Title: N-Acetylcysteine

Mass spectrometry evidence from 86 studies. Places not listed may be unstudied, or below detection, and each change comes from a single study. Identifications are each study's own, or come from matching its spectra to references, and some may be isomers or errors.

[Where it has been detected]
urine (Homo sapiens) — 11 studies
liver (Mus musculus) — 10 studies
feces (Homo sapiens) — 5 studies
cecal contents (Mus musculus) — 4 studies
liver (Homo sapiens) — 3 studies
kidney (Mus musculus) — 3 studies
K562 cells (Homo sapiens) — 2 studies
HEK293 cells (Homo sapiens) — 2 studies
heart (Mus musculus) — 2 studies
cecum (Mus musculus) — 2 studies
urine (Mus musculus) — 2 studies
retina (Mus musculus) — 2 studies
colon contents (Mus musculus) — 2 studies
liver (Rattus norvegicus) — 2 studies
L1 larva (Caenorhabditis elegans) — 1 study
MDCK cells (Canis lupus familiaris) — 1 study
larva (Danio rerio) — 1 study
pancreas (Homo sapiens) — 1 study
blood serum (Homo sapiens) — 1 study
keratinocytes (Homo sapiens) — 1 study
sputum (Homo sapiens) — 1 study
8988T cells (Homo sapiens) — 1 study
xenograft tumor (Homo sapiens with Mus musculus) — 1 study
HOG cells (Homo sapiens) — 1 study
midbrain organoids (Homo sapiens) — 1 study
neutrophils (Homo sapiens) — 1 study
fallopian tube epithelial cells (Homo sapiens) — 1 study
ovarian cancer cells (Homo sapiens) — 1 study
amniotic fluid (Homo sapiens) — 1 study
KURAMOCHI cells (Homo sapiens) — 1 study
blood plasma (Homo sapiens) — 1 study
primary tumor (Homo sapiens) — 1 study
metastatic tumor (Homo sapiens) — 1 study
U2OS cells (Homo sapiens) — 1 study
IMR-90 cells (Homo sapiens) — 1 study
HEK293T cells (Homo sapiens) — 1 study
lymphoblastoid cell lines (Homo sapiens) — 1 study
neural progenitor cells (Homo sapiens) — 1 study
blood plasma (Mus musculus) — 1 study
cecal contents (Mus musculus with Clostridioides difficile) — 1 study
feces (Mus musculus) — 1 study
kidney cortex (Mus musculus) — 1 study
urine (Mus musculus with Anaerostipes sp.) — 1 study
urine (Mus musculus with Citrobacter portucalensis) — 1 study
podocytes (Mus musculus) — 1 study
hippocampus (Mus musculus) — 1 study
hypothalamus (Mus musculus) — 1 study
medulla (Mus musculus) — 1 study
midbrain (Mus musculus) — 1 study
olfactory bulb (Mus musculus) — 1 study
pons (Mus musculus) — 1 study
thalamus (Mus musculus) — 1 study
basal ganglia (Mus musculus) — 1 study
cecum (Mus musculus with Escherichia coli) — 1 study
intestinal epithelial cells (Mus musculus) — 1 study
lung (Mus musculus) — 1 study
cultured kidney cells (Mus musculus) — 1 study
MEL cells (Mus musculus) — 1 study
frontal cortex (Mus musculus) — 1 study
colon mucosa (Mus musculus) — 1 study
extraocular muscle (Mus musculus) — 1 study
quadriceps muscle (Mus musculus) — 1 study
stomach contents (Mus musculus) — 1 study
proximal small intestine contents (Mus musculus) — 1 study
mid small intestine contents (Mus musculus) — 1 study
distal small intestine contents (Mus musculus) — 1 study
brain (Mus musculus) — 1 study
astrocytes (Mus musculus) — 1 study
rumen fluid (Ovis aries) — 1 study
kidney (Rattus norvegicus) — 1 study
lung (Rattus norvegicus) — 1 study
urine (Rattus norvegicus) — 1 study
adult female worms (Schistosoma mansoni) — 1 study
feces (microbial community with Panthera pardus) — 1 study

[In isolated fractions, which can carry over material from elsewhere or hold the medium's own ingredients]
cultured cells, culture medium (Acutalibacter muris) — 1 study
cultured cells, culture medium (Akkermansia muciniphila) — 1 study
cultured cells, culture medium (Bacteroides caecimuris) — 1 study
cultured cells, culture medium (Bifidobacterium animalis) — 1 study
cultured cells, culture medium (Blautia coccoides) — 1 study
cultured cells, culture medium (Clostridium innocuum) — 1 study
cultured cells, culture medium (Eggerthella lenta) — 1 study
cultured cells, culture medium (Enterococcus faecalis) — 1 study
cultured cells, culture medium (Flavonifractor plautii) — 1 study
cultured cells, culture medium (Limosilactobacillus reuteri) — 1 study
cultured cells, culture medium (Muribaculum intestinale) — 1 study
reactor water, culture medium (microbial community) — 1 study

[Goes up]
plasma from adult humans | septic shock vs ambulatory controls | 2.6× (n=19)
plasma from adult humans | septic shock vs cardiogenic shock | 2.2× (n=19)
cecum tissue of 8-week-old female C57BL/6J mice | ampicillin vs vehicle, both with mock gavage | 8.1× (n=5)
cerebellum of male and female C57BL/6NCrl mice | 16 weeks vs 3 weeks old | 1.7× (n=16)
culture supernatant of Clostridium innocuum grown anaerobically in modified BHI broth vs uninoculated modified BHI broth processed like culture supernatants | Clostridium innocuum culture vs uninoculated medium | 23× (n=4)
culture supernatant of Bacteroides caecimuris grown anaerobically in modified BHI broth vs uninoculated modified BHI broth processed like culture supernatants | Bacteroides caecimuris culture vs uninoculated medium | 16× (n=4)
culture supernatant of Lactobacillus reuteri grown anaerobically in modified BHI broth vs uninoculated modified BHI broth processed like culture supernatants | Limosilactobacillus reuteri culture vs uninoculated medium | 1.9× (n=4)
culture supernatant of Enterococcus faecalis grown anaerobically in modified BHI broth vs uninoculated modified BHI broth processed like culture supernatants | Enterococcus faecalis culture vs uninoculated medium | 21× (n=4); this study has 6 more such comparisons
human HEK293 cells grown in DMEM with 10% dialyzed FBS | 20 mM N-methyl-arginine vs PBS vehicle, in sgTomato control cells | 1.5× (n=3)
whole 7-day-old zebrafish larvae | ndufs2-/- vs wild type | 2.2× (n=3)
liver of male Wistar rats | 3% D-allulose diet vs control diet | 2.2× (n=6)
lungs of adult female C57BL/6 mice | hyperoxia (>95% O2) vs room air, saline-treated | 2.4× (n=3)
mouse erythroleukemia (MEL) cells in culture | 100 nM folic acid for 2 days vs 2,000 nM folic acid | 1.7× (n=4)
retinas of postnatal day 10 C57BL/6J mice | streptozotocin-induced hyperglycemia vs vehicle control | 2.3× (n=6)

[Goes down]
biofilms of Escherichia coli grown for 72 h in CFA medium | 0.40% MgSO4 vs 0.01% MgSO4 | 3.6× (n=5)
cecal content of cefoperazone-treated adult C57BL/6 mice | 30 h after C. difficile challenge vs before challenge | 5.4× (n=7)
luminal contents of the cecum of C57BL/6 mice | amoxicillin vs vehicle | 1.8× (n=6)
feces of infants and young children | age 2 months vs birth | 22× (n=40)
feces of infants and young children | age 6 months vs birth | 18× (n=40)
feces of infants and young children | age 24 months vs birth | 6× (n=40)
human HEK293T cells with reconstituted ChREBP-MLX | GPD1 overexpression vs GFP | 3× (n=3)
human HOG oligodendroglioma cells expressing empty vector | BAY 2402234 vs DMSO, in empty-vector cells | 3.5× (n=8)
human HOG oligodendroglioma cells expressing IDH1 R132H | BAY 2402234 vs DMSO, in IDH1 R132H cells | 3.2× (n=8)
liver of adult mice with AAV-mediated hepatocyte Cox10 deletion or floxed controls | Cox10 knockout vs Cox10 floxed control | 1.7× (n=5)
liver of adult male and female C57BL/6J mice | high-fat diet vs normal chow diet | 1.6× (n=39)
liver of adult male and female C57BL/6J mice | high-fat diet with 1.5% BHA vs high-fat diet alone | 3.6× (n=14)
canine MDCK kidney cells | Exoc5 knockdown vs control | 1.8× (n=6)
mouse erythroleukemia (MEL) cells in culture | 100 nM folic acid for 6 days vs 2,000 nM folic acid | 2.5× (n=3)
mouse erythroleukemia (MEL) cells in culture | 100 nM folic acid for 8 days vs 2,000 nM folic acid | 1.6× (n=3)